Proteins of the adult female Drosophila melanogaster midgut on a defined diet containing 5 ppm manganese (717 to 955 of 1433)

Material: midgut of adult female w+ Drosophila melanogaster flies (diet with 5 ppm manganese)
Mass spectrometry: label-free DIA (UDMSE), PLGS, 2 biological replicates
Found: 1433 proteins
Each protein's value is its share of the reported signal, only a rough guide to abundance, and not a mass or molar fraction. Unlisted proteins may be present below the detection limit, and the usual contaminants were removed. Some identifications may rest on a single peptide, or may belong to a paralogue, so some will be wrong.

nonC – Serine/threonine-protein kinase Smg1 [190 ppm, seen in 1 of 2]
EG:BACR19J1.2 – EG:BACR19J1.2 protein [190 ppm]
CT16777 – Mitochondrial 2-oxodicarboxylate carrier [190 ppm]
CtsB1 – Cathepsin B1_ isoform A [190 ppm]
Nap1 – LD21576p [190 ppm]
Hel25E – ATP-dependent RNA helicase WM6 [190 ppm]
Spindly – Spindly [190 ppm, seen in 1 of 2]
Trabd – RE12073p [190 ppm, seen in 1 of 2]
Xpc – DNA repair protein complementing XP-C cells homolog [190 ppm, seen in 1 of 2]
Dmel\CG42672 – Ankyrin repeat-rich membrane spanning, isoform D [190 ppm, seen in 1 of 2]
Dmel\CG8671 – Uncharacterized protein, isoform F [190 ppm, seen in 1 of 2]
CCT6 – Chaperonin containing TCP1 subunit 6 [190 ppm]
La – La protein homolog [190 ppm]
Pgm1 – Phosphoglucomutase 1 [190 ppm]
Ten-m – Tenascin major_ isoform E [190 ppm, seen in 1 of 2]
unc-104 – Kinesin-like protein unc-104 [190 ppm, seen in 1 of 2]
stj – Straightjacket_ isoform D [190 ppm, seen in 1 of 2]
CysRS – Cysteine--tRNA ligase, cytoplasmic [190 ppm, seen in 1 of 2]
l(2)gl – Lethal (2) giant larvae_ isoform G [190 ppm, seen in 1 of 2]
Prosalpha2 – Proteasome subunit alpha type-2 [190 ppm]
Dmel\CG30339 – RE54230p [190 ppm]
AP-1-2beta – AP complex subunit beta [190 ppm]
Rm62 – ATP-dependent RNA helicase p62 [190 ppm]
RpL36 – Large ribosomal subunit protein eL36 [190 ppm]
grsm – Granny smith_ isoform F [190 ppm, seen in 1 of 2]
Tom40 – Mitochondrial import receptor subunit TOM40 homolog 1 [190 ppm]
Rpt5 – 26S proteasome regulatory complex subunit p50 [190 ppm]
anon-WO0118547.327 – Uncharacterized protein, isoform B [190 ppm]
Dmel\CG13658 – CHK kinase-like domain-containing protein [180 ppm]
Dmel\CG30382 – Proteasome subunit alpha type [180 ppm]
Herc4 – HECT and RLD domain containing E3 ubiquitin ligase 4_ isoform C [180 ppm, seen in 1 of 2]
Pmm2 – Phosphomannomutase [180 ppm]
Dmel\CG8800 – Dynein axonemal light chain 1 [180 ppm]
GstD4 – Glutathione S-transferase D4 [180 ppm]
Karybeta3 – FI07923p [180 ppm]
Nlg1 – Neuroligin 1_ isoform D [180 ppm, seen in 1 of 2]
Dmel\CG4734 – CUB domain-containing protein [180 ppm]
meep – Meep [180 ppm]
vib – MIP08680p [180 ppm]
Pfk – ATP-dependent 6-phosphofructokinase [180 ppm, seen in 1 of 2]
anon-WO02059370.11 – MIP16853p [180 ppm, seen in 1 of 2]
TyrRS – Tyrosine--tRNA ligase [180 ppm]
eIF2A – Eukaryotic translation initiation factor 2A [180 ppm, seen in 1 of 2]
Dmel\CG7414 – Eukaryotic translation initiation factor 2A [180 ppm, seen in 1 of 2]
SCOT – Succinyl-CoA:3-ketoacid-coenzyme A transferase [180 ppm]
Fatp1 – Fatty acid (Long chain) transport protein_ isoform F [180 ppm]
LManIV – Alpha-mannosidase [180 ppm, seen in 1 of 2]
CCT1 – Chaperonin containing TCP1 subunit 1_ isoform B [180 ppm]
AMPdeam – AMP deaminase [180 ppm]
Dmel\CG1902 – SD04017p [180 ppm]
Su(var)2-HP2 – Su(Var)2-HP2_ isoform A [180 ppm, seen in 1 of 2]
JMJD4 – 2-oxoglutarate and iron-dependent oxygenase JMJD4 homolog [180 ppm, seen in 1 of 2]
Dmel\CG11980 – RE51612p [180 ppm]
Letm1 – Mitochondrial proton/calcium exchanger protein [180 ppm]
CCT3 – T-complex protein 1 subunit gamma [180 ppm, seen in 1 of 2]
Rab11 – Rab11 [180 ppm]
Glt – Glutactin [180 ppm]
ND-SGDH – NADH dehydrogenase (Ubiquinone) SGDH subunit_ isoform A [180 ppm]
PpD3 – protein-serine/threonine phosphatase [180 ppm, seen in 1 of 2]
e – Uncharacterized protein [170 ppm, seen in 1 of 2]
Agpat3 – 1-Acylglycerol-3-phosphate O-acyltransferase 3, isoform A [170 ppm]
Vha36-3 – V-type proton ATPase subunit D 2 [170 ppm]
Ir47a – Ionotropic receptor 47a [170 ppm, seen in 1 of 2]
Dmel\CG9577 – Delta(3,5)-Delta(2,4)-dienoyl-CoA isomerase, mitochondrial [170 ppm]
RpS25 – Small ribosomal subunit protein eS25 [170 ppm, seen in 1 of 2]
Acox1 – Acyl-coenzyme A oxidase 1 [170 ppm]
Mipp1 – Multiple inositol polyphosphate phosphatase 1 [170 ppm]
Obp99c – GEO07291p1 [170 ppm, seen in 1 of 2]
Dmel\CG1941 – Acyltransferase [170 ppm]
Rpn5 – GH11341p [170 ppm]
Dmel\CG10877 – LP04613p [170 ppm]
CG3884-RB – IP19903p [170 ppm]
Sec24CD – LP05220p [170 ppm]
Gs1 – Glutamine synthetase [170 ppm]
Dhrs4 – Dehydrogenase/reductase 4 [170 ppm]
anon-WO0118547.182 – RE17452p [170 ppm, seen in 1 of 2]
psidin – Phagocyte signaling-impaired protein [170 ppm, seen in 1 of 2]
Dmel\CG10467 – Aldose 1-epimerase [170 ppm]
prtp – Thioredoxin domain-containing protein 5 homolog [170 ppm]
Hex-A – Phosphotransferase [170 ppm]
G6pd – Glucose-6-phosphate 1-dehydrogenase [170 ppm]
veil – 5'-nucleotidase [170 ppm]
Pgant35A – Polypeptide N-acetylgalactosaminyltransferase 35A [170 ppm, seen in 1 of 2]
Spn43Ab – FI01422p [160 ppm]
128up – Guanylate binding protein 128up [160 ppm]
Sec61alpha – DSec61alpha [160 ppm]
Arp3 – Actin-related protein 3 [160 ppm]
Dmel\CG4653 – trypsin [160 ppm]
Dmel\CG9747 – GH07782p [160 ppm, seen in 1 of 2]
PEK – Pancreatic eIF-2alpha kinase_ isoform B [160 ppm, seen in 1 of 2]
Tps1 – BcDNA.GH08860 [160 ppm]
frtz – Fritz_ isoform B [160 ppm, seen in 1 of 2]
Dmel\CG10300 – CRAL-TRIO domain-containing protein [160 ppm]
Acox57D-p – Acyl-coenzyme A oxidase [160 ppm]
lincRNA.1023 – FI02109p [160 ppm, seen in 1 of 2]
CG1211 – CRAL-TRIO domain-containing protein [160 ppm]
CG3884 – RE21371p [160 ppm]
Usp5 – Ubiquitin carboxyl-terminal hydrolase [160 ppm, seen in 1 of 2]
Nlp – Nucleoplasmin-like protein [160 ppm]
CG13520 – Uncharacterized protein, isoform L [160 ppm, seen in 1 of 2]
RhoGAP18B – Rho GTPase activating protein at 18B_ isoform C [160 ppm, seen in 1 of 2]
Dmel\CG11241 – Alanine--glyoxylate aminotransferase 2, mitochondrial [160 ppm]
BcDNA:SD07613 – NADP-retinol dehydrogenase [160 ppm]
Hex-C – Phosphotransferase [160 ppm]
tzn – Tenzing norgay_ isoform C [160 ppm]
Dmel\CG30025 – trypsin [160 ppm, seen in 1 of 2]
anon-WO0140519.68 – GH26094p [160 ppm, seen in 1 of 2]
Clic – Chloride intracellular channel Clic [160 ppm]
l(2)03659 – Lethal (2) 03659_ isoform C [160 ppm]
Agpat4 – 1-Acylglycerol-3-phosphate O-acyltransferase 4, isoform A [150 ppm]
IRSp53 – Insulin receptor substrate 53 kDa_ isoform E [150 ppm, seen in 1 of 2]
sas – Stranded at second_ isoform C [150 ppm, seen in 1 of 2]
GstE1 – GH14654p [150 ppm]
Dmel\CG6696 – Metalloendopeptidase [150 ppm, seen in 1 of 2]
chp – Chaoptin [150 ppm, seen in 1 of 2]
Ran – GTP-binding nuclear protein [150 ppm, seen in 1 of 2]
AhcyL1 – Adenosylhomocysteinase-like 1 [150 ppm]
deltaTry – Trypsin delta [150 ppm, seen in 1 of 2]
RAF2 – LD37257p [150 ppm, seen in 1 of 2]
Rpn9 – 26S proteasome regulatory complex subunit p39A [150 ppm]
Dmel\CG8993 – GEO01508p1 [150 ppm]
Cnx99A – Calnexin 99A_ isoform A [150 ppm, seen in 1 of 2]
Jhbp14 – BcDNA.GH05536 [150 ppm, seen in 1 of 2]
Galphas – G protein alpha s subunit_ isoform E [150 ppm, seen in 1 of 2]
comt – Vesicle-fusing ATPase 1 [150 ppm, seen in 1 of 2]
Dmel\CG10132 – GH25853p [150 ppm, seen in 1 of 2]
Lsp1beta – Larval serum protein 1 beta chain [150 ppm, seen in 1 of 2]
Droj2 – DnaJ-like-2_ isoform A [150 ppm, seen in 1 of 2]
Abcd3 – ATP-binding cassette sub-family D member 3 [150 ppm]
OST – Dolichyl-diphosphooligosaccharide--protein glycosyltransferase subunit 1 [150 ppm]
alphaTry – Trypsin alpha [150 ppm, seen in 1 of 2]
Evi5 – Ecotropic viral integration site 5 ortholog [150 ppm, seen in 1 of 2]
RpS29 – Small ribosomal subunit protein uS14 [150 ppm]
Rab1 – FI01544p [150 ppm]
eRF3 – Eukaryotic translation release factor 3_ isoform A [150 ppm]
Gbeta5 – Gbeta5 [150 ppm, seen in 1 of 2]
Cyp6a14 – Probable cytochrome P450 6a14 [150 ppm, seen in 1 of 2]
Ect3 – Beta-galactosidase [140 ppm, seen in 1 of 2]
mts – Serine/threonine-protein phosphatase [140 ppm]
Pp1-87B – Serine/threonine-protein phosphatase alpha-2 isoform [140 ppm]
eIF3h – Eukaryotic translation initiation factor 3 subunit H [140 ppm]
Snx27 – LD13361p [140 ppm, seen in 1 of 2]
CG3130 – Sorting nexin 27, isoform D [140 ppm, seen in 1 of 2]
Tango4 – Pleiotropic regulator 1 [140 ppm, seen in 1 of 2]
Dic1 – BcDNA.GH02431 [140 ppm, seen in 1 of 2]
DCTN1-p150 – Dynactin subunit 1 [140 ppm, seen in 1 of 2]
Fkbp12 – Peptidyl-prolyl cis-trans isomerase Fkbp12 [140 ppm, seen in 1 of 2]
Dmel\CG8997 – CG8997 protein [140 ppm]
mRpS30 – GH05406p [140 ppm, seen in 1 of 2]
Dmel\CG6154 – Dipeptidase [140 ppm, seen in 1 of 2]
smt3 – Small ubiquitin-related modifier [140 ppm]
Ekar – Eye-enriched kainate receptor_ isoform A [140 ppm, seen in 1 of 2]
Prosalpha5 – Proteasome subunit alpha type-5 [140 ppm]
Gmppb – Mannose-1-phosphate guanylyltransferase catalytic subunit beta [140 ppm]
cib – Ciboulot_ isoform A [140 ppm]
Rpn3 – Probable 26S proteasome non-ATPase regulatory subunit 3 [140 ppm]
anon-WO0172774.89 – Uncharacterized protein, isoform A [140 ppm]
Cyp4d2 – Cytochrome P450 4d2 [140 ppm, seen in 1 of 2]
Dmel\CG4598 – Enoyl-CoA delta isomerase 1, mitochondrial [140 ppm]
Tsp42Ed – Tetraspanin [140 ppm, seen in 1 of 2]
alpha-Est7 – Carboxylic ester hydrolase [140 ppm]
Mccc1 – GM14617p [140 ppm, seen in 1 of 2]
Ance-3 – Angiotensin-converting enzyme [140 ppm, seen in 1 of 2]
Gpo2 – Glycerol-3-phosphate dehydrogenase [130 ppm, seen in 1 of 2]
pont – RuvB-like helicase 1 [130 ppm, seen in 1 of 2]
CG8475 – Probable phosphorylase b kinase regulatory subunit beta [130 ppm, seen in 1 of 2]
Dmel\CG10185 – Uncharacterized protein [130 ppm, seen in 1 of 2]
THADA – tRNA (32-2'-O)-methyltransferase regulator THADA [130 ppm, seen in 1 of 2]
Rab26 – Ras-related protein Rab-26 [130 ppm]
Galphao – G protein alpha o subunit [130 ppm, seen in 1 of 2]
BcDNA:RE30174 – CG16985 protein [130 ppm]
Spn42Dd – Serine protease inhibitor 42Dd [130 ppm, seen in 1 of 2]
Pp1-13C – Serine/threonine-protein phosphatase alpha-3 isoform [130 ppm]
CG30031 – Trypsin delta/gamma-like protein CG30031 [130 ppm, seen in 1 of 2]
Prosalpha6 – Proteasome subunit alpha type [130 ppm]
Rab9Fa – Rab at 9Fa [130 ppm, seen in 1 of 2]
Dmel\CG8839 – LD05247p [130 ppm]
Rfk – Putative riboflavin kinase [130 ppm, seen in 1 of 2]
C [130 ppm, seen in 1 of 2]
Alp2 – Alkaline phosphatase [130 ppm, seen in 1 of 2]
DmCG6512 – AFG3 like matrix AAA peptidase subunit 2, isoform B [130 ppm]
Tina-1 – Troponin C-akin-1 protein [130 ppm]
Dmel\CG8475 – Phosphorylase b kinase regulatory subunit [130 ppm, seen in 1 of 2]
P5CDh1 – Delta-1-Pyrroline-5-carboxylate dehydrogenase 1_ isoform A [130 ppm]
Dmel\CG7966 – Methanethiol oxidase [130 ppm]
Rpi – Ribose-5-phosphate isomerase_ isoform B [130 ppm]
nej – Nejire_ isoform B [130 ppm, seen in 1 of 2]
MED17 – Mediator of RNA polymerase II transcription subunit 17 [130 ppm, seen in 1 of 2]
colt – Congested-like trachea protein [130 ppm]
Dmel\CG18815 – palmitoyl-protein hydrolase [130 ppm]
Prosbeta7 – Proteasome subunit beta type-4 [130 ppm]
Mdr50 – ABC-type xenobiotic transporter [130 ppm, seen in 1 of 2]
SKIP – Shal K[+] channel interacting protein_ isoform G [130 ppm, seen in 1 of 2]
bic – Transcription factor BTF3 [130 ppm, seen in 1 of 2]
Src42A – Src oncogene at 42A_ isoform B [130 ppm, seen in 1 of 2]
Dmel\CG7768 – Peptidyl-prolyl cis-trans isomerase [130 ppm]
Roe1 – GrpE protein homolog, mitochondrial [130 ppm, seen in 1 of 2]
26-29-p – 26-29kD-proteinase [130 ppm]
ND-B17.2 – NADH dehydrogenase [ubiquinone] 1 alpha subcomplex subunit 12 [130 ppm]
TpnC73F – Troponin C at 73F_ isoform C [130 ppm]
ND-24 – NADH dehydrogenase (Ubiquinone) 24 kDa subunit_ isoform A [130 ppm]
betaCOP – Coatomer subunit beta [130 ppm, seen in 1 of 2]
gprs – Gprs_ isoform B [130 ppm, seen in 1 of 2]
Apt1 – palmitoyl-protein hydrolase [130 ppm]
Pp1alpha-96A – Serine/threonine-protein phosphatase [130 ppm]
Dmel\CG15533 – Sphingomyelin phosphodiesterase [120 ppm]
Dmel\CG7878 – RNA helicase [120 ppm, seen in 1 of 2]
Gel – Gelsolin_ isoform L [120 ppm]
Crk – Adapter molecule Crk [120 ppm, seen in 1 of 2]
Kdm3 – Lysine-specific demethylase 3 [120 ppm, seen in 1 of 2]
mtm – phosphatidylinositol-3,5-bisphosphate 3-phosphatase [120 ppm, seen in 1 of 2]
Rtnl1 – Reticulon-like protein [120 ppm]
Rab35 – LD21953p [120 ppm]
cn – Kynurenine 3-monooxygenase [120 ppm, seen in 1 of 2]
Dmel\CG2004 – LD10016p [120 ppm]
Ost48 – Dolichyl-diphosphooligosaccharide--protein glycosyltransferase 48 kDa subunit [120 ppm]
nst – Phosphoacetylglucosamine mutase [120 ppm]
flr – Actin-interacting protein 1 [120 ppm]
PPO1 – tyrosinase [120 ppm, seen in 1 of 2]
Usp14 – Ubiquitin carboxyl-terminal hydrolase [120 ppm]
Lsp1gamma – Larval serum protein 1 gamma chain [120 ppm, seen in 1 of 2]
ValRS-m – valine--tRNA ligase [120 ppm]
Dmel\CG5849 – Aminopeptidase [120 ppm, seen in 1 of 2]
anon-WO0140519.187 – GH03493p [120 ppm, seen in 1 of 2]
RpS23 – Small ribosomal subunit protein uS12 [120 ppm]
CG13035 – Uncharacterized protein, isoform E [120 ppm, seen in 1 of 2]
Mtch – LD43650p [120 ppm]
cPges – Cytosolic Prostaglandin E synthase [120 ppm, seen in 1 of 2]
Atf6 – Atf6_ isoform A [120 ppm, seen in 1 of 2]
TpnC47D – GEO11920p1 [120 ppm]
Cnb – Centrobin_ isoform A [120 ppm, seen in 1 of 2]
Oat – Ornithine aminotransferase, mitochondrial [120 ppm, seen in 1 of 2]
Rpn1 – 26S proteasome non-ATPase regulatory subunit 2 [110 ppm, seen in 1 of 2]
Ttc19 – Tetratricopeptide repeat protein 19 homolog, mitochondrial [110 ppm, seen in 1 of 2]
Dmel\CG4553 – FI11059p [110 ppm, seen in 1 of 2]
Jheh2 – Epoxide hydrolase [110 ppm]
speck – Arylalkylamine N-acetyltransferase 1 [110 ppm, seen in 1 of 2]
FASN2 – Fatty acid synthase 2_ isoform B [110 ppm, seen in 1 of 2]
jar – Myosin heavy chain 95F [110 ppm, seen in 1 of 2]